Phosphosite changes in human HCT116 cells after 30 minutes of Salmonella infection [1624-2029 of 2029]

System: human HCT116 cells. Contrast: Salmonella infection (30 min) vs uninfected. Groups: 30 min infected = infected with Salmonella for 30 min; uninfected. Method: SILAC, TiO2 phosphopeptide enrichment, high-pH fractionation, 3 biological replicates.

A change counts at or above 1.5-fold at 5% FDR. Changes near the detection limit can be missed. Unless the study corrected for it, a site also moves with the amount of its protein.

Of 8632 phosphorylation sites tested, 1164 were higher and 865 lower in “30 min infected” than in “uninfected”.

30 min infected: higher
  TP53BP1 S366 [Q12888]  1.8x, 3/3 agree
  LMNB1 S406 [P20700]  1.8x, 2/2 agree
  PRR12 T738 [Q9ULL5]  1.8x, 3/3 agree
  FLNB S2478 [O75369]  1.8x, 3/3 agree
  LMNA S652 [P02545]  1.8x, 3/3 agree
  ADAR T603 [P55265]  1.8x, 2/2 agree
  STMN1 S63 [P16949]  1.8x, 3/3 agree
  SYTL4 S488 [Q96C24]  1.8x, 2/2 agree
  DCK S11 [P27707]  1.8x, 2/2 agree
  FRYL S1957 [O94915]  1.8x, 2/2 agree
  UCK1 S11 [Q9HA47]  1.8x, 2/2 agree
  KRT20 S13 [P35900]  1.8x, 3/3 agree
  HDAC1 S410 [Q13547]  1.8x, 2/2 agree
  KPNA2 S55 [P52292]  1.8x, 3/3 agree
  SQSTM1 S182 [Q13501]  1.8x, 2/2 agree
  KIAA1671 T600 [Q9BY89]  1.8x, 2/2 agree
  KIAA1671 S1760 [Q9BY89]  1.8x, 3/3 agree
  SRSF4/SRSF5/SRSF6 S112 [Q08170]  1.7x, 3/3 agree
  RPGR S961 [Q92834]  1.7x, 3/3 agree
  PDE8A S457 [O60658]  1.7x, 3/3 agree
  RALBP1 S461 [Q15311]  1.7x, 2/2 agree
  EIF4ENIF1 S301 [Q9NRA8]  1.7x, 2/2 agree
  NUP153 S217 [P49790]  1.7x, 2/2 agree
  EIF4G3 S232 [O43432]  1.7x, 3/3 agree
  AHNAK T4564 [Q09666]  1.7x, 3/3 agree
  HNRNPLL S35 [Q8WVV9]  1.7x, 2/2 agree
  TJP1 S1617 [Q07157]  1.7x, 3/3 agree
  STK3 S385 [Q13188]  1.7x, 3/3 agree
  MCM3AP S527 [O60318]  1.7x, 3/3 agree
  TRAFD1 S470 [O14545]  1.7x, 3/3 agree
  SSBP4 T355 [Q9BWG4]  1.7x, 3/3 agree
  PTPN23 S1133 [Q9H3S7]  1.7x, 2/2 agree
  MYO18A S140 [Q92614]  1.7x, 3/3 agree
  AKAP12 S248 [Q02952]  1.7x, 3/3 agree
  APC S2569 [P25054]  1.7x, 2/2 agree
  USP8 S392 [P40818]  1.7x, 3/3 agree
  ZC3H11A S758 [O75152]  1.7x, 3/3 agree
  COBLL1 S788 [Q53SF7]  1.7x, 2/2 agree
  CCDC88A S1675 [Q3V6T2]  1.7x, 2/2 agree
  SLCO4A1 S34 [Q96BD0]  1.7x, 2/2 agree
  ARHGEF11 T1462 [O15085]  1.7x, 3/3 agree
  AKAP12 T289 [Q02952]  1.7x, 3/3 agree
  C1orf226 S18 [A1L170]  1.7x, 3/3 agree
  DOCK5 S1766 [Q9H7D0]  1.7x, 3/3 agree
  FXR2 S504 [P51116]  1.7x, 2/2 agree
  EHBP1L1 S1273 [Q8N3D4]  1.7x, 3/3 agree
  USP8 S452 [P40818]  1.7x, 3/3 agree
  APC S2835 [P25054]  1.7x, 3/3 agree
  TMEM184B S388 [Q9Y519]  1.7x, 2/2 agree
  PI4K2A T4 [Q9BTU6]  1.7x, 2/2 agree
  HOXA3 S148 [O43365]  1.7x, 3/3 agree
  ATP5F1A S76 [P25705]  1.7x, 2/2 agree
  MAST2 S1256 [Q6P0Q8]  1.7x, 2/2 agree
  TANC2 S169 [Q9HCD6]  1.7x, 3/3 agree
  PPP1R12A T508 [O14974]  1.7x, 2/2 agree
  LMNB1 S404 [P20700]  1.7x, 3/3 agree
  AHNAK T5794 [Q09666]  1.7x, 3/3 agree
  CLIP1 S1305 [P30622]  1.7x, 2/2 agree
  TMSB10 S41 [P63313]  1.7x, 3/3 agree
  SMARCC2 T548 [Q8TAQ2]  1.7x, 2/2 agree
  RBM15 S253 [Q96T37]  1.7x, 2/2 agree
  ZNF318 S527 [Q5VUA4]  1.7x, 3/3 agree
  EP400 S1732 [Q96L91]  1.7x, 3/3 agree
  CTNND1 S864 [O60716]  1.7x, 3/3 agree
  TOM1L1 S321 [O75674]  1.7x, 2/2 agree
  TFG S197 [Q92734]  1.7x, 3/3 agree
  PIP5K1A S468 [Q99755]  1.7x, 2/2 agree
  OSBPL3 S437 [Q9H4L5]  1.7x, 3/3 agree
  RBM26 S616 [Q5T8P6]  1.7x, 3/3 agree
  AFAP1L1 S747 [Q8TED9]  1.7x, 3/3 agree
  DLG5 S1666 [Q8TDM6]  1.7x, 3/3 agree
  CCNYL1 S105 [Q8N7R7]  1.7x, 3/3 agree
  EIF3G S264 [O75821]  1.7x, 2/2 agree
  AKAP12 T1760 [Q02952]  1.7x, 2/2 agree
  STK10 S455 [O94804]  1.7x, 3/3 agree
  ATXN2L S559 [Q8WWM7]  1.7x, 2/2 agree
  GSK3A S21 [P49840]  1.7x, 2/2 agree
  LSR S332 [Q86X29]  1.7x, 2/2 agree
  PIK3C2A S1553 [O00443]  1.7x, 2/2 agree
  CCT2 S3 [P78371]  1.7x, 3/3 agree
  RB1CC1 S222 [Q8TDY2]  1.7x, 3/3 agree
  CDK12 S644 [Q9NYV4]  1.7x, 2/2 agree
  FCHO2 S391 [Q0JRZ9]  1.7x, 2/2 agree
  SCAF1 S929 [Q9H7N4]  1.7x, 3/3 agree
  RALBP1 S30 [Q15311]  1.7x, 2/2 agree
  PI4KB S511 [Q9UBF8]  1.7x, 3/3 agree
  FLVCR1 S536 [Q9Y5Y0]  1.7x, 3/3 agree
  NTHL1 S12 [P78549]  1.7x, 3/3 agree
  NAV1 T453 [Q8NEY1]  1.7x, 3/3 agree
  HSPBP1 S351 [Q9NZL4]  1.7x, 3/3 agree
  PTPN12 S435 [Q05209]  1.7x, 2/2 agree
  PPP1R12A S507 [O14974]  1.7x, 3/3 agree
  KAT7 S52 [O95251]  1.7x, 2/2 agree
  AHNAK T3716 [Q09666]  1.7x, 3/3 agree
  IRS1 S527 [P35568]  1.7x, 3/3 agree
  RBMXL1 S175 [Q96E39]  1.7x, 2/2 agree
  SPECC1L S384 [Q69YQ0]  1.7x, 3/3 agree
  CENPF S3054 [P49454]  1.7x, 3/3 agree
  CTNND1 S352 [O60716]  1.7x, 3/3 agree
  ZNF280D S104 [Q6N043]  1.7x, 2/2 agree
  CTNNB1 S675 [P35222]  1.7x, 2/2 agree
  ARK2N S69 [Q96B23]  1.7x, 3/3 agree
  AKAP11 S1580 [Q9UKA4]  1.7x, 3/3 agree
  CLCC1 S438 [Q96S66]  1.7x, 2/2 agree
  BCAR3 S290 [O75815]  1.7x, 3/3 agree
  BABAM1 S29 [Q9NWV8]  1.7x, 2/2 agree
  SMG8 T657 [Q8ND04]  1.7x, 3/3 agree
  USP14 S143 [P54578]  1.7x, 3/3 agree
  EIF2S2 S67 [P20042]  1.7x, 2/2 agree
  USP36 S713 [Q9P275]  1.7x, 3/3 agree
  NAV1 S452 [Q8NEY1]  1.7x, 3/3 agree
  LZTS2 S102 [Q9BRK4]  1.7x, 2/2 agree
  TSC2 S981 [P49815]  1.7x, 3/3 agree
  CDV3 T182 [Q9UKY7]  1.7x, 2/2 agree
  AFTPH S226 [Q6ULP2]  1.7x, 2/2 agree
  SSH1 S889 [Q8WYL5]  1.7x, 3/3 agree
  SLC35B2 S427 [Q8TB61]  1.7x, 3/3 agree
  ZBTB48 S171 and/or S179 [P10074]  1.7x, 3/3 agree
  NCOR2 S2058 [Q9Y618]  1.7x, 2/2 agree
  MAP4 S507 [P27816]  1.7x, 3/3 agree
  AGFG1 S162 [P52594]  1.7x, 2/2 agree
  MAP2 S1790 [P11137]  1.7x, 3/3 agree
  ANKRD11 S1792 [Q6UB99]  1.7x, 2/2 agree
  ELFN2 S741 [Q5R3F8]  1.7x, 2/2 agree
  BAZ1B S947 [Q9UIG0]  1.6x, 3/3 agree
  HSPB1 S199 [P04792]  1.6x, 2/2 agree
  STK10 S450 [O94804]  1.6x, 3/3 agree
  WDR74 S361 [Q6RFH5]  1.6x, 3/3 agree
  RGCC S97 [Q9H4X1]  1.6x, 2/2 agree
  CTDSPL2 S28 [Q05D32]  1.6x, 3/3 agree
  ARHGAP29 S1185 [Q52LW3]  1.6x, 3/3 agree
  SMARCAD1 S79 [Q9H4L7]  1.6x, 2/2 agree
  PIK3C2A S338 [O00443]  1.6x, 3/3 agree
  MISP S543 [Q8IVT2]  1.6x, 3/3 agree
  FBXW9 S59 [Q5XUX1]  1.6x, 3/3 agree
  KAT7 S50 [O95251]  1.6x, 3/3 agree
  ZNF397 S236 [Q8NF99]  1.6x, 3/3 agree
  ARNT S77 [P27540]  1.6x, 3/3 agree
  CDK9 S347 [P50750]  1.6x, 3/3 agree
  CHMP7 S417 [Q8WUX9]  1.6x, 3/3 agree
  BRAF S365 [P15056]  1.6x, 2/2 agree
  DBN1 S7 [Q16643]  1.6x, 2/2 agree
  NFIB S328 [O00712]  1.6x, 2/2 agree
  DNMBP S689 [Q6XZF7]  1.6x, 2/2 agree
  APC S744 [P25054]  1.6x, 2/2 agree
  MAPKBP1 S1314 [O60336]  1.6x, 3/3 agree
  SAV1 S94 [Q9H4B6]  1.6x, 2/2 agree
  RAB3IL1 S168 [Q8TBN0]  1.6x, 3/3 agree
  RIF1 S2393 [Q5UIP0]  1.6x, 2/2 agree
  STIM2 S661 [Q9P246]  1.6x, 3/3 agree
  NHSL3 S341 [Q9P206]  1.6x, 2/2 agree
  NHSL3 S338 [Q9P206]  1.6x, 2/2 agree
  EML1 S113 [O00423]  1.6x, 3/3 agree
  CDK5RAP2 S1074 [Q96SN8]  1.6x, 3/3 agree
  PDCD4 S67 [Q53EL6]  1.6x, 2/2 agree
  CAMSAP2 S464 [Q08AD1]  1.6x, 3/3 agree
  CDR2L S393 [Q86X02]  1.6x, 3/3 agree
  NUMB S194 [P49757]  1.6x, 2/2 agree
  ANXA1 T145 [P04083]  1.6x, 3/3 agree
  EPS8 S685 [Q12929]  1.6x, 3/3 agree
  SQSTM1 S366 [Q13501]  1.6x, 2/2 agree
  ARHGEF12 S1288 [Q9NZN5]  1.6x, 3/3 agree
  TMSB4X S2 [P62328]  1.6x, 3/3 agree
  WDR59 S830 [Q6PJI9]  1.6x, 2/2 agree
  NR4A2 S351 [P43354]  1.6x, 2/2 agree
  SRRM2 S1257 [Q9UQ35]  1.6x, 2/2 agree
  SRGAP2 S1013 [O75044]  1.6x, 2/2 agree
  TRIP10 S299 [Q15642]  1.6x, 3/3 agree
  PPP1R12C S407 [Q9BZL4]  1.6x, 3/3 agree
  ZMYND8 S406 [Q9ULU4]  1.6x, 3/3 agree
  APC S1371 [P25054]  1.6x, 2/2 agree
  DNAJC6 S570 [O75061]  1.6x, 2/2 agree
  SCML2 S590 [Q9UQR0]  1.6x, 3/3 agree
  MDC1 T1671 [Q14676]  1.6x, 2/2 agree
  ADAR T601 [P55265]  1.6x, 3/3 agree
  ZNF106 S1302 [Q9H2Y7]  1.6x, 2/2 agree
  DLG1 S158 [Q12959]  1.6x, 2/2 agree
  BRWD1 S1904 and/or S1905 and/or S1907 [Q9NSI6]  1.6x, 3/3 agree
  AP1AR T228 [Q63HQ0]  1.6x, 2/2 agree
  CIPC S211 [Q9C0C6]  1.6x, 2/2 agree
  CDC26 S78 [Q8NHZ8]  1.6x, 2/2 agree
  PKP3 S313 [Q9Y446]  1.6x, 3/3 agree
  EIF4B S442 [P23588]  1.6x, 3/3 agree
  KRT8 S74 [P05787]  1.6x, 2/2 agree
  ATAD2 T1152 [Q6PL18]  1.6x, 2/2 agree
  NUFIP2 S652 [Q7Z417]  1.6x, 2/2 agree
  PALLD S641 [Q8WX93]  1.6x, 2/2 agree
  CUL4A S10 [Q13619]  1.6x, 3/3 agree
  CHAF1A S775 [Q13111]  1.6x, 3/3 agree
  ADGRG1 S690 [Q9Y653]  1.6x, 2/2 agree
  RRP1B S735 [Q14684]  1.6x, 3/3 agree
  LEO1 S277 [Q8WVC0]  1.6x, 2/2 agree
  DSN1 S30 [Q9H410]  1.6x, 2/2 agree
  KIF4A S801 [O95239]  1.6x, 3/3 agree
  NDC1 S406 [Q9BTX1]  1.6x, 2/2 agree
  ZC3H11A S108 [O75152]  1.6x, 3/3 agree
  FAM83H S974 [Q6ZRV2]  1.6x, 3/3 agree
  AKAP12 T285 [Q02952]  1.6x, 3/3 agree
  METTL3 S43 [Q86U44]  1.6x, 2/2 agree
  ROCK2 S1134 [O75116]  1.6x, 2/2 agree
  FAM21C S228 [J3KP36]  1.6x, 3/3 agree
  RPTOR S721 [Q8N122]  1.6x, 3/3 agree
  KRT18 S305 [P05783]  1.6x, 2/2 agree
  DCBLD2 S724 [Q96PD2]  1.6x, 3/3 agree
  HCFC1 S6 [P51610]  1.6x, 2/2 agree
  DSP S1658 [P15924]  1.6x, 2/2 agree
  NHSL1 S1233 [Q5SYE7]  1.6x, 3/3 agree
  PPP1R12A S910 [O14974]  1.6x, 3/3 agree
  AKAP12 S1259 [Q02952]  1.6x, 3/3 agree
  SHROOM2 S193 [Q13796]  1.6x, 2/2 agree
  LRCH4 S521 [O75427]  1.6x, 3/3 agree
  KIDINS220 T1682 [Q9ULH0]  1.6x, 2/2 agree
  KIDINS220 T1684 [Q9ULH0]  1.6x, 2/2 agree
  TNKS1BP1 S228 and/or T239 [Q9C0C2]  1.6x, 2/2 agree
  ATAD2 S336 [Q6PL18]  1.6x, 3/3 agree
  WDR20 S434 [Q8TBZ3]  1.6x, 3/3 agree
  NFATC3 S366 [Q12968]  1.6x, 2/2 agree
  SRSF4 S431 [Q08170]  1.6x, 3/3 agree
  ZC3HC1 T333 [Q86WB0]  1.6x, 2/2 agree
  RPRD2 S758 [Q5VT52]  1.6x, 3/3 agree
  PLA2G4A S727 [P47712]  1.6x, 2/2 agree
  LMNB1 S408 [P20700]  1.6x, 3/3 agree
  ARFGEF2 S277 [Q9Y6D5]  1.6x, 2/2 agree
  CDK17 S137 [Q00537]  1.6x, 3/3 agree
  MPZL1 S260 [O95297]  1.6x, 2/2 agree
  KDM2A T713 [Q9Y2K7]  1.6x, 2/2 agree
  KRABD5 S3 [E9PKP5]  1.6x, 3/3 agree
  ATF6 S94 [P18850]  1.6x, 2/2 agree
  FRMD8 S21 [Q9BZ67]  1.6x, 2/2 agree
  PARP4 T1494 [Q9UKK3]  1.6x, 2/2 agree
  CDK16 S119 [Q00536]  1.6x, 3/3 agree
  CDK17 S146 [Q00537]  1.6x, 3/3 agree
  COG5 S197 [Q9UP83]  1.6x, 3/3 agree
  INPP5E S232 [Q9NRR6]  1.6x, 2/2 agree
  MAP2 S1555 [P11137]  1.6x, 3/3 agree
  RAB3GAP1 T663 [Q15042]  1.6x, 2/2 agree
  GTF3C2 S597 [Q8WUA4]  1.6x, 3/3 agree
  HDAC1 S409 [Q13547]  1.6x, 3/3 agree
  YLPM1 S1089 [P49750]  1.6x, 3/3 agree
  PROSER1 S613 [Q86XN7]  1.6x, 2/2 agree
  MAP3K2 S153 [Q9Y2U5]  1.6x, 3/3 agree
  GIGYF1 S638 [O75420]  1.6x, 2/2 agree
  RAPGEF6 S1094 [Q8TEU7]  1.6x, 3/3 agree
  ARHGEF17 S420 [Q96PE2]  1.6x, 3/3 agree
  PXN S137 [P49023]  1.6x, 3/3 agree
  NELFA S233 [Q9H3P2]  1.6x, 3/3 agree
  AKAP12 S286 [Q02952]  1.6x, 3/3 agree
  KANK1 S325 [Q14678]  1.6x, 3/3 agree
  ARHGAP29 S190 [Q52LW3]  1.6x, 3/3 agree
  ELK1 S324 [P19419]  1.6x, 3/3 agree
  JCAD S1304 [Q9P266]  1.6x, 3/3 agree
  NUP98 S1043 [P52948]  1.6x, 3/3 agree
  SP1 S7 [P08047]  1.6x, 3/3 agree
  ZC3HC1 S335 [Q86WB0]  1.6x, 3/3 agree
  SIPA1L1 S288 [O43166]  1.6x, 2/2 agree
  RAI14 S358 [Q9P0K7]  1.6x, 2/2 agree
  TBC1D9B S435 [Q66K14]  1.6x, 2/2 agree
  TBC1D9B S432 [Q66K14]  1.6x, 2/2 agree
  NUP50 S221 [Q9UKX7]  1.6x, 3/3 agree
  NHERF1 S269 [O14745]  1.6x, 3/3 agree
  DDX10 S539 [Q13206]  1.6x, 2/2 agree
  ZC3HAV1 S284 [Q7Z2W4]  1.6x, 3/3 agree
  LMNA S404 [P02545]  1.6x, 3/3 agree
  UHRF1BP1L S639 [A0A0C4DGH6]  1.6x, 3/3 agree
  MPRIP S977 [Q6WCQ1]  1.6x, 3/3 agree
  PPP1R12A T696 [O14974]  1.6x, 3/3 agree
  PPP6R2 S289 [O75170]  1.6x, 3/3 agree
  RBBP8 S593 [Q99708]  1.6x, 3/3 agree
  DLG5 S1075 [Q8TDM6]  1.6x, 2/2 agree
  LRRFIP1 S581 [Q32MZ4]  1.6x, 3/3 agree
  WDHD1 S1090 [O75717]  1.6x, 3/3 agree
  THRAP3 S253 [Q9Y2W1]  1.5x, 3/3 agree
  UTRN S3297 [P46939]  1.5x, 3/3 agree
  PDCD4 S78 [Q53EL6]  1.5x, 2/2 agree
  POLE S1297 [Q07864]  1.5x, 3/3 agree
  POR S62 [P16435]  1.5x, 3/3 agree
  WASF2 S474 [Q9Y6W5]  1.5x, 2/2 agree
  MYO18A S102 [Q92614]  1.5x, 3/3 agree
  MPHOSPH8 S319 [Q99549]  1.5x, 3/3 agree
  NBEA S1262 [Q8NFP9]  1.5x, 2/2 agree
  NBEA S1267 [Q8NFP9]  1.5x, 2/2 agree
  SRGAP1 S835 [Q7Z6B7]  1.5x, 3/3 agree
  ARHGAP1 S51 [Q07960]  1.5x, 3/3 agree
  FOXO3 S425 [O43524]  1.5x, 3/3 agree
  BUB1 S596 [O43683]  1.5x, 3/3 agree
  KIAA1671 S223 [Q9BY89]  1.5x, 2/2 agree
  PPP1R12A S509 [O14974]  1.5x, 3/3 agree
  SLC9A1 S602 [P19634]  1.5x, 3/3 agree
  PHF3 S680 [Q92576]  1.5x, 2/2 agree
  VPS13D S1042 [Q5THJ4]  1.5x, 3/3 agree
  NCBP1 S22 [Q09161]  1.5x, 3/3 agree
  CD2AP S458 [Q9Y5K6]  1.5x, 3/3 agree
  SAMD4B S592 [Q5PRF9]  1.5x, 2/2 agree
  MPHOSPH10 S171 [O00566]  1.5x, 2/2 agree
  MPHOSPH10 S167 [O00566]  1.5x, 2/2 agree
  WDR20 S360 [Q8TBZ3]  1.5x, 3/3 agree
  CDK5 Y15 [Q00535]  1.5x, 2/2 agree
  ARHGAP19 S422 [Q14CB8]  1.5x, 3/3 agree
  C2orf49 S193 [Q9BVC5]  1.5x, 3/3 agree
  SHROOM2 S174 [Q13796]  1.5x, 2/2 agree
  NUMB S634 [P49757]  1.5x, 2/2 agree
  MAGED2 S2 and/or S5 [Q9UNF1]  1.5x, 2/2 agree
  OSBPL11 S189 [Q9BXB4]  1.5x, 3/3 agree
  RPRD2 T482 [Q5VT52]  1.5x, 3/3 agree
  SCRIB S35 [Q14160]  1.5x, 2/2 agree
  PTPN3 S359 [P26045]  1.5x, 3/3 agree
  SLC26A11 S4 [Q86WA9]  1.5x, 2/2 agree
  KANK2 S540 [Q63ZY3]  1.5x, 2/2 agree
  AEBP2 S210 [Q6ZN18]  1.5x, 3/3 agree
  SCRIB S1508 [Q14160]  1.5x, 2/2 agree
  MAP1B S1322 [P46821]  1.5x, 2/2 agree
  HDAC2 S411 [Q92769]  1.5x, 3/3 agree
  UIMC1 S463 [Q96RL1]  1.5x, 3/3 agree
  RBM12B S501 [Q8IXT5]  1.5x, 3/3 agree
  PPP4R3A S737 [Q6IN85]  1.5x, 3/3 agree
  MYO18A S101 [Q92614]  1.5x, 2/2 agree
  PROM2 S818 [Q8N271]  1.5x, 2/2 agree
  MYO18A S728 [Q92614]  1.5x, 2/2 agree
  AKAP12 S483 [Q02952]  1.5x, 2/2 agree
  RAB11FIP1 S435 [Q6WKZ4]  1.5x, 3/3 agree
  MIA2 S747 [Q96PC5]  1.5x, 2/2 agree
  KIF4A T799 [O95239]  1.5x, 3/3 agree
  ARK2N S67 [Q96B23]  1.5x, 3/3 agree
  ERCC6L S820 [Q2NKX8]  1.5x, 3/3 agree
  EEIG2 S228 [Q5T8I3]  1.5x, 2/2 agree
  MISP S575 [Q8IVT2]  1.5x, 3/3 agree
  TP53BP1 T1056 [Q12888]  1.5x, 2/2 agree
  RAB3GAP1 S664 [Q15042]  1.5x, 2/2 agree
  RPRD2 S665 [Q5VT52]  1.5x, 3/3 agree
  TOR1AIP1 S154 [Q5JTV8]  1.5x, 2/2 agree
  TJP1 S277 [Q07157]  1.5x, 2/2 agree
  SLC35F6 T365 [Q8N357]  1.5x, 3/3 agree
  NHSL3 T162 [Q9P206]  1.5x, 3/3 agree
  NOSIP S135 [Q9Y314]  1.5x, 2/2 agree
  DDX20 S268 [Q9UHI6]  1.5x, 3/3 agree
  CEP170 T258 [Q5SW79]  1.5x, 2/2 agree
  TTF1 S478 and/or S481 [Q15361]  1.5x, 2/2 agree
  SEC22B S137 [O75396]  1.5x, 3/3 agree
  TNS2 S1000 and/or S1003 [Q63HR2]  1.5x, 2/2 agree
  DENND4C S1099 [Q5VZ89]  1.5x, 3/3 agree
  SYTL4 S274 [Q96C24]  1.5x, 3/3 agree
  LBR S97 [Q14739]  1.5x, 2/2 agree
  WDR44 S96 [Q5JSH3]  1.5x, 3/3 agree
  PRPSAP2 T5 [O60256]  1.5x, 2/2 agree
  DTX2 S257 [Q86UW9]  1.5x, 2/2 agree
  HECW1 S874 [Q76N89]  1.5x, 2/2 agree
  COIL S271 [P38432]  1.5x, 3/3 agree
  INPP5F S1069 [Q9Y2H2]  1.5x, 3/3 agree
  PPP1R18 S368 [Q6NYC8]  1.5x, 3/3 agree
  KRT8 S330 [P05787]  1.5x, 3/3 agree
  RAI1 S805 [Q7Z5J4]  1.5x, 2/2 agree
  STMN1 S25 [P16949]  1.5x, 3/3 agree

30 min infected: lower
  WIZ S1017 [O95785]  1.6x, 3/3 agree
  AEBP2 S24 [Q6ZN18]  1.6x, 3/3 agree
  DGCR8 S95 [Q8WYQ5]  1.6x, 3/3 agree
  CTNND1 S895 [O60716]  1.6x, 3/3 agree
  BCL3 S41 [P20749]  1.6x, 3/3 agree
  NOP58 S514 [Q9Y2X3]  1.6x, 3/3 agree
  YEATS2 S627 [Q9ULM3]  1.6x, 3/3 agree
  SPEN T1826 [Q96T58]  1.6x, 3/3 agree
  PKP4 S273 [Q99569]  1.6x, 3/3 agree
  BRMS1L S197 [Q5PSV4]  1.6x, 3/3 agree
  C2orf49 S189 [Q9BVC5]  1.6x, 3/3 agree
  RAB11FIP1 S528 [Q6WKZ4]  1.6x, 3/3 agree
  RPRD2 S485 [Q5VT52]  1.6x, 3/3 agree
  TLK2 S26 [Q86UE8]  1.6x, 3/3 agree
  TNRC18 S1359 [O15417]  1.6x, 3/3 agree
  PARP4 S1335 [Q9UKK3]  1.6x, 3/3 agree
  NSRP1 T275 [Q9H0G5]  1.6x, 3/3 agree
  MAST4/MAST2/MAST1 S1438 [O15021]  1.6x, 3/3 agree
  CHD8 S1995 [Q9HCK8]  1.6x, 3/3 agree
  ARHGAP23 S1393 [Q9P227]  1.6x, 3/3 agree
  NUP188 S1717 [Q5SRE5]  1.6x, 3/3 agree
  AFAP1 S668 [Q8N556]  1.5x, 3/3 agree
  MARK2 S479 [Q7KZI7]  1.5x, 3/3 agree
  TCOF1 S582 [Q13428]  1.5x, 3/3 agree
  FASN S2198 [P49327]  1.5x, 3/3 agree
  DBN1 T335 [Q16643]  1.5x, 3/3 agree
  DNMT1 S394 [P26358]  1.5x, 3/3 agree
  TCOF1 S906 [Q13428]  1.5x, 3/3 agree
  SRRM2 T848 [Q9UQ35]  1.5x, 3/3 agree
  BCAR1 S139 [P56945]  1.5x, 3/3 agree
  SHB S388 [Q15464]  1.5x, 3/3 agree
  CDK13 T1246 [Q14004]  1.5x, 3/3 agree
  LEMD2 S138 [Q8NC56]  1.5x, 3/3 agree
  C11orf30 S169 and/or S174 [E9PMC9]  1.5x, 3/3 agree
  RAP1GAP S484 [P47736]  1.5x, 3/3 agree
  ADNP S709 [Q9H2P0]  1.5x, 3/3 agree
  PHC3 S315 [Q8NDX5]  1.5x, 3/3 agree
  ERRFI1 S326 [Q9UJM3]  1.5x, 3/3 agree
  RUNX1 S21 [Q01196]  1.5x, 3/3 agree
  KRT18 S34 [P05783]  1.5x, 3/3 agree
  CASC3 S363 [O15234]  1.5x, 3/3 agree
  TCF7L2 S177 [Q9NQB0]  1.5x, 3/3 agree
  AKAP12 S783 [Q02952]  1.5x, 3/3 agree
  ZC3H11A S132 [O75152]  1.5x, 3/3 agree
  PHLDB2 S73 [Q86SQ0]  1.5x, 3/3 agree
  SRRM2 S2706 [Q9UQ35]  1.5x, 3/3 agree
  PATL1 S184 [Q86TB9]  1.5x, 3/3 agree
  ITPRID2 S737 [P28290]  1.5x, 3/3 agree
  ITGB4 T1455 [P16144]  1.5x, 3/3 agree
  NOP58 S483 [Q9Y2X3]  1.5x, 3/3 agree
  TLK1 S82 [Q9UKI8]  1.5x, 3/3 agree
  SUDS3 S234 [Q9H7L9]  1.5x, 3/3 agree
  DMAP1 T445 [Q9NPF5]  1.5x, 3/3 agree
  TP53BP1 S265 [Q12888]  1.5x, 3/3 agree